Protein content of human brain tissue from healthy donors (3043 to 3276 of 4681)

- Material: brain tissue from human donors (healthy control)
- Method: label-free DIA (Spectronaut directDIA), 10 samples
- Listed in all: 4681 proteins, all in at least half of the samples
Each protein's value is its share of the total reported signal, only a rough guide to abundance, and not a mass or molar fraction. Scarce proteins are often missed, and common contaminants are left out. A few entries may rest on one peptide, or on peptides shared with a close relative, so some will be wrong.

| symbol | name | share (ppm) | seen in |
| --- | --- | --- | --- |
| TTC38 | Tetratricopeptide repeat protein 38 | 14 | 10/10 |
| GALT | Galactose-1-phosphate uridylyltransferase | 14 | 10/10 |
| TMCC1 | Transmembrane and coiled-coil domains protein 1 | 14 | 10/10 |
| PYGL | Glycogen phosphorylase, liver form | 14 | 10/10 |
| MICALL1 | MICAL-like protein 1 | 14 | 10/10 |
| MIOS | GATOR2 complex protein MIOS | 14 | 10/10 |
| NR2C2AP | Nuclear receptor 2C2-associated protein | 14 | 10/10 |
| MRPS24 | Small ribosomal subunit protein uS3m | 14 | 10/10 |
| ARSD | Arylsulfatase D | 14 | 10/10 |
| STRADA | STE20-related kinase adapter protein alpha | 14 | 10/10 |
| PRPF31 | U4/U6 small nuclear ribonucleoprotein Prp31 | 14 | 10/10 |
| LHX4 | LIM/homeobox protein Lhx4 | 14 | 8/10 |
| OPRK1 | Kappa-type opioid receptor | 14 | 9/10 |
| OSGEPL1 | tRNA N6-adenosine threonylcarbamoyltransferase, mitochondrial | 14 | 10/10 |
| LEMD2 | LEM domain-containing protein 2 | 14 | 10/10 |
| FKBP9 | Peptidyl-prolyl cis-trans isomerase FKBP9 | 14 | 10/10 |
| SCLY | Selenocysteine lyase | 14 | 10/10 |
| PCYT1A | Choline-phosphate cytidylyltransferase A | 14 | 10/10 |
| ADCY5 | Adenylate cyclase type 5 | 14 | 7/10 |
| ARHGAP6 | Rho GTPase-activating protein 6 | 14 | 6/10 |
| PTP4A1 | Protein tyrosine phosphatase type IVA 1 | 14 | 10/10 |
| LRRC8D | Volume-regulated anion channel subunit LRRC8D | 14 | 10/10 |
| REPS2 | RalBP1-associated Eps domain-containing protein 2 | 14 | 10/10 |
| CFAP65 | Cilia- and flagella-associated protein 65 | 14 | 6/10 |
| FEZ1 | Fasciculation and elongation protein zeta-1 | 14 | 10/10 |
| ARFGEF2 | Brefeldin A-inhibited guanine nucleotide-exchange protein 2 | 14 | 10/10 |
| TMEM230 | Transmembrane protein 230 | 14 | 9/10 |
| TSC22D2 | TSC22 domain family protein 2 | 14 | 10/10 |
| DOCK4 | Dedicator of cytokinesis protein 4 | 14 | 10/10 |
| UNC13B | Protein unc-13 homolog B | 14 | 9/10 |
| VMA12 | Vacuolar ATPase assembly protein VMA12 | 14 | 10/10 |
| TSC2 | Tuberin | 14 | 10/10 |
| ELMO2 | Engulfment and cell motility protein 2 | 14 | 10/10 |
| TUSC3 | Dolichyl-diphosphooligosaccharide--protein glycosyltransferase subunit TUSC3 | 14 | 9/10 |
| PPP1R2 | Protein phosphatase inhibitor 2 | 14 | 10/10 |
| GABRA4 | Gamma-aminobutyric acid receptor subunit alpha-4 | 14 | 10/10 |
| RPAP3 | RNA polymerase II-associated protein 3 | 14 | 10/10 |
| C3orf33 | Protein C3orf33 | 14 | 10/10 |
| PLD1 | Phospholipase D1 | 14 | 10/10 |
| GPAT4 | Glycerol-3-phosphate acyltransferase 4 | 14 | 10/10 |
| FCGR1A | High affinity immunoglobulin gamma Fc receptor I | 14 | 8/10 |
| FMNL1 | Formin-like protein 1 | 14 | 10/10 |
| PLPP6 | Polyisoprenoid diphosphate/phosphate phosphohydrolase PLPP6 | 14 | 10/10 |
| TECPR2 | Tectonin beta-propeller repeat-containing protein 2 | 13 | 10/10 |
| IPO13 | Importin-13 | 13 | 9/10 |
| SCN8A | Sodium channel protein type 8 subunit alpha | 13 | 10/10 |
| NOLC1 | Nucleolar and coiled-body phosphoprotein 1 | 13 | 10/10 |
| GYG2 | Glycogenin-2 | 13 | 10/10 |
| TMEM68 | DGAT1/2-independent enzyme synthesizing storage lipids | 13 | 10/10 |
| ADCK5 | Uncharacterized aarF domain-containing protein kinase 5 | 13 | 10/10 |
| KNTC1 | Kinetochore-associated protein 1 | 13 | 9/10 |
| RIMS1 | Regulating synaptic membrane exocytosis protein 1 | 13 | 10/10 |
| HACL1 | 2-hydroxyacyl-CoA lyase 1 | 13 | 10/10 |
| MTHFD2L | Bifunctional methylenetetrahydrofolate dehydrogenase/cyclohydrolase 2, mitochondrial | 13 | 9/10 |
| CWC27 | Spliceosome-associated protein CWC27 homolog | 13 | 8/10 |
| SLC25A29 | Mitochondrial basic amino acids transporter | 13 | 10/10 |
| OPLAH | 5-oxoprolinase | 13 | 10/10 |
| TMEM119 | Transmembrane protein 119 | 13 | 5/10 |
| ASH2L | Set1/Ash2 histone methyltransferase complex subunit ASH2 | 13 | 9/10 |
| INPPL1 | Phosphatidylinositol 3,4,5-trisphosphate 5-phosphatase 2 | 13 | 10/10 |
| CACNA1B | Voltage-dependent N-type calcium channel subunit alpha-1B | 13 | 10/10 |
| LRFN1 | Leucine-rich repeat and fibronectin type III domain-containing protein 1 | 13 | 10/10 |
| GRIN2A | Glutamate receptor ionotropic, NMDA 2A | 13 | 10/10 |
| BCLAF1 | Bcl-2-associated transcription factor 1 | 13 | 10/10 |
| EI24 | Etoposide-induced protein 2.4 homolog | 13 | 8/10 |
| PIPSL | Putative PIP5K1A and PSMD4-like protein | 13 | 10/10 |
| MRPL22 | Large ribosomal subunit protein uL22m | 13 | 8/10 |
| FNDC3A | Fibronectin type-III domain-containing protein 3A | 13 | 10/10 |
| WDR45 | WD repeat domain phosphoinositide-interacting protein 4 | 13 | 10/10 |
| COMMD1 | COMM domain-containing protein 1 | 13 | 9/10 |
| DNAJC8 | DnaJ homolog subfamily C member 8 | 13 | 10/10 |
| TMEM181 | Transmembrane protein 181 | 13 | 10/10 |
| EIF3M | Eukaryotic translation initiation factor 3 subunit M | 13 | 10/10 |
| SEC23B | Protein transport protein Sec23B | 13 | 10/10 |
| HIGD1A | HIG1 domain family member 1A, mitochondrial | 13 | 10/10 |
| ANAPC7 | Anaphase-promoting complex subunit 7 | 13 | 9/10 |
| ERGIC2 | Endoplasmic reticulum-Golgi intermediate compartment protein 2 | 13 | 10/10 |
| MRPL23 | Large ribosomal subunit protein uL23m | 13 | 9/10 |
| CDK9 | Cyclin-dependent kinase 9 | 13 | 5/10 |
| URM1 | Ubiquitin-related modifier 1 | 13 | 10/10 |
| MRPL9 | Large ribosomal subunit protein bL9m | 13 | 10/10 |
| RFT1 | Man(5)GlcNAc(2)-PP-dolichol translocation protein RFT1 | 13 | 8/10 |
| TAMM41 | Phosphatidate cytidylyltransferase, mitochondrial | 13 | 10/10 |
| MPRIP | Myosin phosphatase Rho-interacting protein | 13 | 10/10 |
| ARL1 | ADP-ribosylation factor-like protein 1 | 13 | 10/10 |
| XRCC2 | DNA repair protein XRCC2 | 13 | 5/10 |
| ASPM | Abnormal spindle-like microcephaly-associated protein | 13 | 9/10 |
| KPNA4 | Importin subunit alpha-3 | 13 | 10/10 |
| GABRA2 | Gamma-aminobutyric acid receptor subunit alpha-2 | 13 | 7/10 |
| BRSK1 | Serine/threonine-protein kinase BRSK1 | 13 | 10/10 |
| MRPS5 | Small ribosomal subunit protein uS5m | 13 | 10/10 |
| KIAA0930 | Uncharacterized protein KIAA0930 | 13 | 10/10 |
| EPHB3 | Ephrin type-B receptor 3 | 13 | 10/10 |
| BLOC1S4 | Biogenesis of lysosome-related organelles complex 1 subunit 4 | 13 | 7/10 |
| FAHD2B | Oxaloacetate tautomerase FAHD2B, mitochondrial | 13 | 8/10 |
| ECSCR | Endothelial cell-specific chemotaxis regulator | 13 | 5/10 |
| KCNK1 | Potassium channel subfamily K member 1 | 13 | 9/10 |
| PLCB4 | 1-phosphatidylinositol 4,5-bisphosphate phosphodiesterase beta-4 | 13 | 10/10 |
| SAMD4B | Protein Smaug homolog 2 | 13 | 8/10 |
| PGM5 | Phosphoglucomutase-like protein 5 | 13 | 10/10 |
| RAB3GAP1 | Rab3 GTPase-activating protein catalytic subunit | 13 | 10/10 |
| IL31RA | Interleukin-31 receptor subunit alpha | 13 | 9/10 |
| COG1 | Conserved oligomeric Golgi complex subunit 1 | 13 | 9/10 |
| RBBP7 | Histone-binding protein RBBP7 | 13 | 10/10 |
| SLC39A14 | Metal cation symporter ZIP14 | 13 | 8/10 |
| RPUSD2 | Pseudouridylate synthase RPUSD2 | 13 | 5/10 |
| VMP1 | Vacuole membrane protein 1 | 13 | 10/10 |
| CBFB | Core-binding factor subunit beta | 13 | 10/10 |
| EML3 | Echinoderm microtubule-associated protein-like 3 | 13 | 10/10 |
| COX14 | Cytochrome c oxidase assembly protein COX14 | 13 | 10/10 |
| NXN | Nucleoredoxin | 13 | 10/10 |
| IQANK1 | IQ motif and ankyrin repeat domain-containing protein 1 | 13 | 5/10 |
| TRAPPC2/TRAPPC2B | Trafficking protein particle complex subunit 2 | 13 | 10/10 |
| PRKAB1 | 5'-AMP-activated protein kinase subunit beta-1 | 13 | 8/10 |
| KIF21A | Kinesin-like protein KIF21A | 13 | 10/10 |
| COMMD7 | COMM domain-containing protein 7 | 13 | 10/10 |
| ZPR1 | Zinc finger protein ZPR1 | 13 | 10/10 |
| PALS1 | Protein PALS1 | 13 | 7/10 |
| MRPS30 | Large ribosomal subunit protein mL65 | 13 | 10/10 |
| SLC1A6 | Excitatory amino acid transporter 4 | 13 | 10/10 |
| NUDT18 | 8-oxo-dGDP phosphatase NUDT18 | 13 | 10/10 |
| CPSF3 | Cleavage and polyadenylation specificity factor subunit 3 | 13 | 9/10 |
| H3-7 | Histone H3-7 | 13 | 10/10 |
| NEBL | Nebulette | 13 | 10/10 |
| JPT2 | Jupiter microtubule associated homolog 2 | 13 | 9/10 |
| SLC25A19 | Mitochondrial thiamine pyrophosphate carrier | 13 | 10/10 |
| KCNC3 | Voltage-gated potassium channel KCNC3 | 13 | 10/10 |
| SNRNP40 | U5 small nuclear ribonucleoprotein 40 kDa protein | 13 | 10/10 |
| METTL22 | Methyltransferase-like protein 22 | 12 | 9/10 |
| ACAP2 | Arf-GAP with coiled-coil, ANK repeat and PH domain-containing protein 2 | 12 | 10/10 |
| OVCA2 | Esterase OVCA2 | 12 | 9/10 |
| SF3A2 | Splicing factor 3A subunit 2 | 12 | 10/10 |
| PYCR3 | Pyrroline-5-carboxylate reductase 3 | 12 | 10/10 |
| SHPK | Sedoheptulokinase | 12 | 10/10 |
| ATG9A | Autophagy-related protein 9A | 12 | 10/10 |
| METTL3 | N(6)-adenosine-methyltransferase catalytic subunit METTL3 | 12 | 8/10 |
| GADD45GIP1 | Large ribosomal subunit protein mL64 | 12 | 10/10 |
| HMG20A | High mobility group protein 20A | 12 | 8/10 |
| ANKRD28 | Serine/threonine-protein phosphatase 6 regulatory ankyrin repeat subunit A | 12 | 8/10 |
| ANPEP | Aminopeptidase N | 12 | 10/10 |
| PDCD2L | Programmed cell death protein 2-like | 12 | 8/10 |
| HACE1 | E3 ubiquitin-protein ligase HACE1 | 12 | 10/10 |
| IQSEC1 | IQ motif and SEC7 domain-containing protein 1 | 12 | 10/10 |
| METTL5 | rRNA N(6)-adenosine-methyltransferase METTL5 | 12 | 10/10 |
| SHMT1 | Serine hydroxymethyltransferase, cytosolic | 12 | 10/10 |
| RBM39 | RNA-binding protein 39 | 12 | 10/10 |
| PRMT3 | Protein arginine N-methyltransferase 3 | 12 | 7/10 |
| RTF1 | RNA polymerase-associated protein RTF1 homolog | 12 | 8/10 |
| NOVA2 | RNA-binding protein Nova-2 | 12 | 10/10 |
| MCTP1 | Multiple C2 and transmembrane domain-containing protein 1 | 12 | 10/10 |
| INCA1 | Protein INCA1 | 12 | 5/10 |
| SEL1L | Protein sel-1 homolog 1 | 12 | 10/10 |
| AKTIP | AKT-interacting protein | 12 | 10/10 |
| TMEM63C | Osmosensitive cation channel TMEM63C | 12 | 10/10 |
| BRCC3 | Lys-63-specific deubiquitinase BRCC36 | 12 | 10/10 |
| DNAJB12 | DnaJ homolog subfamily B member 12 | 12 | 10/10 |
| PHYKPL | 5-phosphohydroxy-L-lysine phospho-lyase | 12 | 9/10 |
| MRPL49 | Large ribosomal subunit protein mL49 | 12 | 10/10 |
| NFIC | Nuclear factor 1 C-type | 12 | 9/10 |
| CLPP | ATP-dependent Clp protease proteolytic subunit, mitochondrial | 12 | 10/10 |
| PTER | N-acetyltaurine hydrolase | 12 | 10/10 |
| CPT1C | Palmitoyl thioesterase CPT1C | 12 | 10/10 |
| PRKAG2 | 5'-AMP-activated protein kinase subunit gamma-2 | 12 | 10/10 |
| FKBP15 | FK506-binding protein 15 | 12 | 10/10 |
| FBXO21 | F-box only protein 21 | 12 | 10/10 |
| PGAP1 | GPI inositol-deacylase | 12 | 10/10 |
| LY6E | Lymphocyte antigen 6E | 12 | 10/10 |
| UBXN6 | UBX domain-containing protein 6 | 12 | 10/10 |
| SYNM | Synemin | 12 | 10/10 |
| FAM91A1 | Protein FAM91A1 | 12 | 7/10 |
| ACAD11 | Acyl-CoA dehydrogenase family member 11 | 12 | 8/10 |
| SLC12A9 | Solute carrier family 12 member 9 | 12 | 10/10 |
| COMMD3 | COMM domain-containing protein 3 | 12 | 10/10 |
| GGACT | Gamma-glutamylaminecyclotransferase | 12 | 10/10 |
| XRCC4 | DNA repair protein XRCC4 | 12 | 7/10 |
| PDPR | Pyruvate dehydrogenase phosphatase regulatory subunit, mitochondrial | 12 | 10/10 |
| CHML | Rab proteins geranylgeranyltransferase component A 2 | 12 | 9/10 |
| RGS20 | Regulator of G-protein signaling 20 | 12 | 10/10 |
| PHACTR2 | Phosphatase and actin regulator 2 | 12 | 10/10 |
| ADCY9 | Adenylate cyclase type 9 | 12 | 10/10 |
| GTF2H3 | General transcription factor IIH subunit 3 | 12 | 8/10 |
| ERCC2 | General transcription and DNA repair factor IIH helicase subunit XPD | 12 | 8/10 |
| TRIM47 | E3 ubiquitin-protein ligase TRIM47 | 12 | 10/10 |
| ARK2N | Protein ARK2N | 12 | 10/10 |
| MRPS6 | Small ribosomal subunit protein bS6m | 12 | 10/10 |
| MCFD2 | Multiple coagulation factor deficiency protein 2 | 12 | 6/10 |
| TTI1 | TELO2-interacting protein 1 homolog | 12 | 8/10 |
| SMARCA1 | SWI/SNF-related matrix-associated actin-dependent regulator of chromatin subfamily A member 1 | 12 | 9/10 |
| C11orf96 | Uncharacterized protein C11orf96 | 12 | 8/10 |
| RPS6KB1 | Ribosomal protein S6 kinase beta-1 | 12 | 7/10 |
| FAM234B | Protein FAM234B | 12 | 10/10 |
| SCARB1 | Scavenger receptor class B member 1 | 12 | 7/10 |
| TBC1D10A | TBC1 domain family member 10A | 12 | 8/10 |
| YIPF6 | Protein YIPF6 | 12 | 10/10 |
| TP53I11 | Tumor protein p53-inducible protein 11 | 12 | 9/10 |
| SMAD4 | Mothers against decapentaplegic homolog 4 | 12 | 10/10 |
| ARIH1 | E3 ubiquitin-protein ligase ARIH1 | 12 | 10/10 |
| APH1B | Gamma-secretase subunit APH-1B | 12 | 9/10 |
| EHHADH | Peroxisomal bifunctional enzyme | 12 | 9/10 |
| SUPT5H | Transcription elongation factor SPT5 | 12 | 10/10 |
| ABHD17A | Alpha/beta hydrolase domain-containing protein 17A | 12 | 10/10 |
| SLC7A6 | Y+L amino acid transporter 2 | 12 | 10/10 |
| EMD | Emerin | 12 | 10/10 |
| GOLGA3 | Golgin subfamily A member 3 | 12 | 10/10 |
| USP11 | Ubiquitin carboxyl-terminal hydrolase 11 | 12 | 10/10 |
| ACHE | Acetylcholinesterase | 12 | 5/10 |
| EIF2B5 | Translation initiation factor eIF2B subunit epsilon | 12 | 10/10 |
| RPL18A | Large ribosomal subunit protein eL20 | 12 | 10/10 |
| PLD2 | Phospholipase D2 | 12 | 10/10 |
| NUP155 | Nuclear pore complex protein Nup155 | 12 | 10/10 |
| CLCN6 | H(+)/Cl(-) exchange transporter 6 | 12 | 10/10 |
| UNC13D | Protein unc-13 homolog D | 12 | 10/10 |
| DPH5 | Diphthine methyl ester synthase | 12 | 10/10 |
| UNC13C | Protein unc-13 homolog C | 12 | 7/10 |
| PCNX3 | Pecanex-like protein 3 | 12 | 10/10 |
| TRAPPC13 | Trafficking protein particle complex subunit 13 | 12 | 9/10 |
| NRBP2 | Nuclear receptor-binding protein 2 | 12 | 10/10 |
| HECW2 | E3 ubiquitin-protein ligase HECW2 | 12 | 10/10 |
| KIAA1671 | Uncharacterized protein KIAA1671 | 12 | 8/10 |
| TSPAN3 | Tetraspanin-3 | 12 | 8/10 |
| IFT25 | Intraflagellar transport protein 25 homolog | 12 | 10/10 |
| TMEM201 | Transmembrane protein 201 | 12 | 5/10 |
| MAGI1 | Membrane-associated guanylate kinase, WW and PDZ domain-containing protein 1 | 12 | 10/10 |
| MVK | Mevalonate kinase | 12 | 6/10 |
| DLGAP4 | Disks large-associated protein 4 | 12 | 10/10 |
| TP53RK | EKC/KEOPS complex subunit TP53RK | 12 | 10/10 |
| CBX5 | Chromobox protein homolog 5 | 12 | 10/10 |
| ENOSF1 | Mitochondrial enolase superfamily member 1 | 12 | 5/10 |
| TUBGCP3 | Gamma-tubulin complex component 3 | 12 | 10/10 |
| CPSF1 | Cleavage and polyadenylation specificity factor subunit 1 | 12 | 10/10 |
| TUBB8B | Tubulin beta 8B | 12 | 6/10 |
| NBAS | NBAS subunit of NRZ tethering complex | 12 | 10/10 |
| QRSL1 | Glutamyl-tRNA(Gln) amidotransferase subunit A, mitochondrial | 12 | 10/10 |
| GCSH | Glycine cleavage system H protein, mitochondrial | 12 | 7/10 |